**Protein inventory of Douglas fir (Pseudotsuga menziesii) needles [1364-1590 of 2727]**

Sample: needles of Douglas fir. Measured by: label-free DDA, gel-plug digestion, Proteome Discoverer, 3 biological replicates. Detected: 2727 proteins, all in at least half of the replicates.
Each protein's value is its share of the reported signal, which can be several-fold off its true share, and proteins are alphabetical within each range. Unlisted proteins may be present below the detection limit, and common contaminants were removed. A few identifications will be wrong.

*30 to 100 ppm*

| gene or accession | protein |
| --- | --- |
| PSME_00000005-RA | Alpha-crystallin domain 32.1, putative isoform 1 |
| PSME_00000075-RA | alpha-mannosidase-like |
| PSME_00000241-RA | translation initiation factor eIF-2B subunit beta isoform X2 |
| PSME_00000392-RA | copper transport protein ATX1-like |
| PSME_00000476-RA | ATP-dependent chaperone ClpB |
| PSME_00000597-RA | molybdopterin biosynthesis protein CNX1 |
| PSME_00000652-RA | alpha/beta fold hydrolase |
| PSME_00000783-RA | uroporphyrinogen decarboxylase |
| PSME_00001007-RA | psbP domain-containing protein 3, chloroplastic isoform X1 |
| PSME_00001080-RA | probable beta-D-xylosidase 5 |
| PSME_00001438-RA | proteasome subunit beta type-2-B |
| PSME_00001492-RA | la protein 1 |
| PSME_00001542-RA | ADP-glucose phosphorylase |
| PSME_00001833-RA | Rab2/RabB-family small GTPase |
| PSME_00002109-RA | ribose-phosphate pyrophosphokinase 4 isoform X1 |
| PSME_00002158-RA | DNA replication licensing factor MCM4 |
| PSME_00002291-RA | 60S ribosomal protein L27a-3 |
| PSME_00002410-RA | 4-hydroxy-3-methylbut-2-enyl diphosphate reductase, chloroplastic-like |
| PSME_00002423-RA | ribosome-recycling factor, chloroplastic isoform X1 |
| PSME_00002566-RA | dihydrolipoyllysine-residue acetyltransferase component 4 of pyruvate dehydrogenase complex, chloroplastic |
| PSME_00002594-RA | 3-methyl-2-oxobutanoate hydroxymethyltransferase 1, mitochondrial-like |
| PSME_00002806-RA | protein MSP1-like |
| PSME_00003124-RA | UDP-glucose:glycoprotein glucosyltransferase |
| PSME_00003544-RA | lipase-like PAD4 |
| PSME_00003658-RA | NADH-ubiquinone oxidoreductase 20.9 kDa subunit |
| PSME_00003773-RA | malate synthase, glyoxysomal |
| PSME_00003922-RA | serine carboxypeptidase 1 |
| PSME_00005278-RA | Ferritin 4 isoform 1 |
| PSME_00005399-RA | glutamine--tRNA ligase |
| PSME_00005413-RA | NPL4-like protein 1 |
| PSME_00005603-RA | Asparagine synthetase 3 isoform 3 |
| PSME_00005640-RA | glutathione peroxidase, putative |
| PSME_00006010-RA | vestitone reductase isoform X5 |
| PSME_00006195-RA | 26S proteasome non-ATPase regulatory subunit 12 homolog A isoform X1 |
| PSME_00006251-RA | 26S proteasome regulatory subunit RPN13 |
| PSME_00006540-RA | MICOS complex subunit Mic10 |
| PSME_00006609-RA | heterogeneous nuclear ribonucleoprotein 1 |
| PSME_00006654-RA | 3-ketoacyl-CoA thiolase 2, peroxisomal |
| PSME_00006706-RA | acyl-coenzyme A oxidase 4, peroxisomal |
| PSME_00007173-RA | serine/threonine-protein phosphatase PP2A catalytic subunit |
| PSME_00007238-RA | embryonic protein DC-8-like |
| PSME_00007391-RA | gamma carbonic anhydrase-like 1, mitochondrial |
| PSME_00007587-RA | probable aldo-keto reductase 1-like |
| PSME_00007659-RA | ER membrane protein complex subunit 7 homolog isoform X2 |
| PSME_00007671-RA | catalase isozyme 1-like |
| PSME_00007812-RA | eukaryotic translation initiation factor 3 subunit C |
| PSME_00007835-RA | thioredoxin H-type-like |
| PSME_00008032-RA | heat-shock protein, putative |
| PSME_00008159-RA | dolichyl-diphosphooligosaccharide--protein glycosyltransferase subunit 2, partial |
| PSME_00008210-RA | histone H2A.1 |
| PSME_00008265-RA | alpha carbonic anhydrase 7-like |
| PSME_00008299-RA | aldehyde dehydrogenase family 2 member C4 |
| PSME_00008316-RA | probable pectinesterase/pectinesterase inhibitor 51 |
| PSME_00008890-RA | asparagine synthetase |
| PSME_00008955-RA | indole-3-acetate O-methyltransferase 1-like |
| PSME_00009115-RA | heparanase-like protein 3 isoform X1 |
| PSME_00009118-RA | embryonic protein DC-8 isoform X1 |
| PSME_00009195-RA | farnesylcysteine lyase |
| PSME_00009680-RA | probable trans-2-enoyl-CoA reductase, mitochondrial |
| PSME_00010735-RA | ATP-dependent RNA helicase DBP2-like |
| PSME_00010906-RA | acetolactate synthase small subunit 1, chloroplastic-like |
| PSME_00010930-RA | heat shock protein 70 |
| PSME_00011241-RA | polyadenylate-binding protein RBP45-like isoform X1 |
| PSME_00011517-RA | protein ROOT HAIR DEFECTIVE 3 homolog 1 |
| PSME_00011739-RA | outer envelope protein 64, mitochondrial |
| PSME_00011781-RA | prolyl endopeptidase |
| PSME_00011997-RA | plastidial pyruvate kinase 2 |
| PSME_00012153-RA | peroxisomal acyl-coenzyme A oxidase 1 |
| PSME_00012180-RA | U-box domain-containing protein 72-like |
| PSME_00012746-RA | uninformative |
| PSME_00013075-RA | thioredoxin reductase NTRB-like |
| PSME_00013310-RA | DNA damage-inducible protein 1 isoform X2 |
| PSME_00013355-RA | threonine--tRNA ligase, mitochondrial |
| PSME_00013615-RA | Endoplasmic reticulum vesicle transporter protein isoform 1 |
| PSME_00013626-RA | Coatomer subunit delta |
| PSME_00013809-RA | 4-coumarate--CoA ligase-like 5 |
| PSME_00013827-RA | naringenin,2-oxoglutarate 3-dioxygenase isoform X2 |
| PSME_00014005-RA | RNA-binding family protein |
| PSME_00014093-RA | alpha-galactosidase isoform X1 |
| PSME_00014172-RA | neutral alpha-glucosidase C isoform X2 |
| PSME_00014443-RA | polyadenylate-binding protein RBP47B' isoform X1 |
| PSME_00014544-RA | cell division cycle protein 48 homolog |
| PSME_00014571-RA | serine/threonine-protein phosphatase 5 |
| PSME_00014878-RA | thioredoxin O1, mitochondrial-like isoform X1 |
| PSME_00014932-RA | caffeoylshikimate esterase |
| PSME_00014988-RA | UDP-glycosyltransferase 86A1 |
| PSME_00015517-RA | small heat shock protein, chloroplastic-like |
| PSME_00015789-RA | 4-diphosphocytidyl-2-C-methyl-D-erythritol kinase, chloroplastic/chromoplastic-like |
| PSME_00015876-RA | peptidyl-prolyl cis-trans isomerase CYP22 |
| PSME_00016282-RA | FAM10 family protein At4g22670 |
| PSME_00016489-RA |  |
| PSME_00016649-RA | LOW QUALITY PROTEIN: CO(2)-response secreted protease |
| PSME_00017034-RA | 40S ribosomal protein S12-like |
| PSME_00017126-RA | polyadenylation and cleavage factor homolog 4 |
| PSME_00017171-RA | NAD(P)-linked oxidoreductase superfamily protein |
| PSME_00017219-RA | uncharacterized GPI-anchored protein At1g61900-like |
| PSME_00017523-RA | xyloglucan endotransglucosylase/hydrolase protein 9-like |
| PSME_00017692-RA | vacuolar-sorting receptor 6 |
| PSME_00017914-RA | acyl-CoA-binding domain-containing protein 4-like isoform X3 |
| PSME_00017977-RA | translation machinery-associated protein 22 |
| PSME_00018097-RA | ankyrin repeat domain-containing protein 2 |
| PSME_00018456-RA | T-complex protein 1 subunit beta |
| PSME_00019416-RA | cyprosin |
| PSME_00019615-RA | DNA polymerase alpha subunit B |
| PSME_00019769-RA | 26S protease regulatory subunit 6A homolog A |
| PSME_00019907-RA | LOW QUALITY PROTEIN: probable nucleoredoxin 1 |
| PSME_00019974-RA | UBP1-associated protein 2C |
| PSME_00020125-RA | uricase-2 |
| PSME_00020216-RA | ATPase 1, plasma membrane-type |
| PSME_00020498-RA | phospho-2-dehydro-3-deoxyheptonate aldolase 1, chloroplastic-like |
| PSME_00020768-RA | calcium-binding and coiled-coil domain-containing protein 1 isoform X2 |
| PSME_00020934-RA | hydroxyacylglutathione hydrolase cytoplasmic |
| PSME_00021145-RA | phosphoribosylformylglycinamidine cyclo-ligase, chloroplastic/mitochondrial |
| PSME_00021218-RA | glucan endo-1,3-beta-glucosidase 12 |
| PSME_00022237-RA | zinc finger CCHC domain-containing protein 8 |
| PSME_00022884-RA | Binding isoform 1 |
| PSME_00023244-RA | short-chain dehydrogenase reductase 2a-like |
| PSME_00023444-RA | peptidase family protein |
| PSME_00023868-RA | ATPase family AAA domain-containing protein 3-B |
| PSME_00023993-RA | Ras-related protein RABE1c |
| PSME_00024073-RA |  |
| PSME_00024557-RA | histone H3.3 |
| PSME_00024920-RA | IAA-amino acid hydrolase ILR1-like 6 |
| PSME_00024955-RA | BURP domain protein precursor |
| PSME_00025089-RA | L-ascorbate peroxidase 3, peroxisomal |
| PSME_00025101-RA | S-adenosylmethionine synthase 1 |
| PSME_00025102-RA | S-adenosylmethionine synthase 1 |
| PSME_00025177-RA | adenine nucleotide transporter BT1, chloroplastic/mitochondrial |
| PSME_00025376-RA | dipeptidyl-peptidase 5-like |
| PSME_00025506-RA | 60S ribosomal protein L8, putative |
| PSME_00026005-RA | ATP-dependent 6-phosphofructokinase 3-like |
| PSME_00026579-RA | S-adenosylmethionine synthase 5 |
| PSME_00026624-RA | Stearoy-ACP desaturase |
| PSME_00026942-RA | pyruvate kinase isozyme A, chloroplastic |
| PSME_00027224-RA | cationic peroxidase 1-like |
| PSME_00027238-RA | plant UBX domain-containing protein 8-like |
| PSME_00027247-RA | nuclear autoantigenic sperm protein |
| PSME_00027295-RA | early nodulin-like protein 2 |
| PSME_00027717-RA | eukaryotic translation initiation factor 3 subunit H |
| PSME_00027808-RA | 3-dehydroquinate synthase, chloroplastic-like |
| PSME_00027902-RA |  |
| PSME_00027914-RA | arogenate dehydratase/prephenate dehydratase 1, chloroplastic-like isoform X5 |
| PSME_00028783-RA | U4/U6 small nuclear ribonucleoprotein Prp31 |
| PSME_00028810-RA | serine carboxypeptidase 24 isoform X2 |
| PSME_00029052-RA | hydroxymethylglutaryl-CoA lyase, mitochondrial-like isoform X1 |
| PSME_00029091-RA | signal recognition particle subunit SRP68 |
| PSME_00029621-RA | Actin 7 isoform 1 |
| PSME_00029681-RA | nifU-like N-terminal domain-containing protein |
| PSME_00029710-RA | translocon at the outer membrane of chloroplasts 64 |
| PSME_00029973-RA | scopoletin glucosyltransferase |
| PSME_00030126-RA | universal stress protein A-like protein isoform X1 |
| PSME_00030537-RA | UPF0051 protein ABCI8, chloroplastic |
| PSME_00030564-RA | probable cytosolic oligopeptidase A |
| PSME_00030736-RA | xyloglucan endotransglucosylase/hydrolase protein 9 |
| PSME_00031251-RA | hypersensitive-induced response protein 1 |
| PSME_00031310-RA | Putative pterin-4-alpha-carbinolamine dehydratase |
| PSME_00031639-RA | zinc finger CCCH domain-containing protein 14-like |
| PSME_00032043-RA | Mitochondrial ATP synthase subunit G protein |
| PSME_00032420-RA | pirin-like protein isoform X3 |
| PSME_00032683-RA | CO(2)-response secreted protease-like |
| PSME_00032958-RA | nucleosome assembly protein 1 |
| PSME_00033311-RA | eukaryotic translation initiation factor 3 subunit K |
| PSME_00033403-RA | grpE protein homolog, mitochondrial isoform X1 |
| PSME_00033495-RA | peptidyl-prolyl cis-trans isomerase FKBP15-1-like |
| PSME_00033524-RA | L-type lectin-domain containing receptor kinase IV.4-like |
| PSME_00033805-RA | cyanidin-3-O-glucoside 2-O-glucuronosyltransferase |
| PSME_00033842-RA | eukaryotic translation initiation factor 3 subunit J-like |
| PSME_00033844-RA | uridine kinase-like protein 1, chloroplastic |
| PSME_00034140-RA | probable polygalacturonase isoform X2 |
| PSME_00034295-RA | not_annotated |
| PSME_00035104-RA | ferritin-3, chloroplastic |
| PSME_00035382-RA | ATP-dependent zinc metalloprotease FTSH 5, mitochondrial |
| PSME_00036015-RA | tyrosine--tRNA ligase, cytoplasmic isoform X2 |
| PSME_00036239-RA | high mobility group B protein 1-like |
| PSME_00036384-RA | DNA-directed RNA polymerases II and V subunit 8A-like |
| PSME_00036653-RA | ureidoglycolate hydrolase |
| PSME_00036991-RA | not_annotated |
| PSME_00037123-RA | dihydrolipoyllysine-residue acetyltransferase component 5 of pyruvate dehydrogenase complex, chloroplastic |
| PSME_00037338-RA | BAHD family acyltransferase, clade V |
| PSME_00037479-RA |  |
| PSME_00037484-RA | KH domain-containing protein At4g18375-like |
| PSME_00037609-RA | lipoamide acyltransferase component of branched-chain alpha-keto acid dehydrogenase complex, mitochondrial |
| PSME_00037911-RA | Xylem bark cysteine peptidase 3 isoform 1 |
| PSME_00038635-RA | TOM1-like protein 2 |
| PSME_00038848-RA | granule-bound starch synthase 2, chloroplastic/amyloplastic |
| PSME_00038868-RA | beta-ureidopropionase |
| PSME_00039623-RA | ribulose-1,5 bisphosphate carboxylase/oxygenase large subunit N-methyltransferase, chloroplastic |
| PSME_00039717-RA | conserved oligomeric Golgi complex subunit 5 |
| PSME_00039771-RA | eukaryotic translation initiation factor 2 subunit alpha-like |
| PSME_00041420-RA | heterogeneous nuclear ribonucleoprotein A2 homolog 1 |
| PSME_00044122-RA | serine-threonine kinase receptor-associated protein-like |
| PSME_00044973-RA | 60S ribosomal protein L6 |
| PSME_00045501-RA | probable ribokinase isoform X1 |
| PSME_00045996-RA | Ketose-bisphosphate aldolase class-II family protein isoform 1 |
| PSME_00045999-RA | epoxide hydrolase 4-like isoform X2 |
| PSME_00046089-RA | UDP-glycosyltransferase 73C3-like |
| PSME_00046623-RA | 12-oxophytodienoate reductase 7 |
| PSME_00047443-RA | UDP-glycosyltransferase 83A1-like |
| PSME_00047699-RA | probable sarcosine oxidase |
| PSME_00047810-RA | 40S ribosomal protein S25, putative |
| PSME_00047911-RA | calmodulin |
| PSME_00048526-RA | ubiquitin-fold modifier-conjugating enzyme 1 |
| PSME_00048855-RA | methyl-CpG-binding domain-containing protein 11-like |
| PSME_00049067-RA | 2-methylene-furan-3-one reductase-like |
| PSME_00049527-RA | eukaryotic initiation factor 4A-14 |
| PSME_00049737-RA | actin |
| PSME_00050089-RA | trans-cinnamate 4-monooxygenase |
| PSME_00050230-RA | Uncharacterized oxidoreductase |
| PSME_00050349-RA | Chain A family protein |
| PSME_00050657-RA | 2-oxoacid-dependent dioxygenase |
| PSME_00050767-RA |  |
| PSME_00050777-RA | profilin-2 |
| PSME_00050816-RA | phenazine biosynthesis-like domain-containing protein 2 |
| PSME_00051409-RA | naringenin,2-oxoglutarate 3-dioxygenase-like |
| PSME_00051690-RA | 60S ribosomal protein L15-1 |
| PSME_00052158-RA | glutathione S-transferase U17-like |
| PSME_00052691-RA | geraniol 8-hydroxylase |
| PSME_00052708-RA | not_annotated |
| PSME_00052770-RA | cysteine-rich receptor-like protein kinase 10 |
| PSME_00052990-RA | mitochondrial import receptor subunit TOM20-like |
| PSME_00053281-RA | activator of 90 kDa heat shock protein ATPase homolog |
| PSME_00053283-RA |  |
| PSME_00053409-RA |  |
| PSME_00055559-RA | 3-oxo-Delta(4,5)-steroid 5-beta-reductase |
| PSME_00055770-RA | leucine-rich repeat extensin-like protein 4 |
| PSME_00056062-RA | probable rhamnose biosynthetic enzyme 1 |
| PSME_00056562-RA | UDP-glycosyltransferase 73D1-like |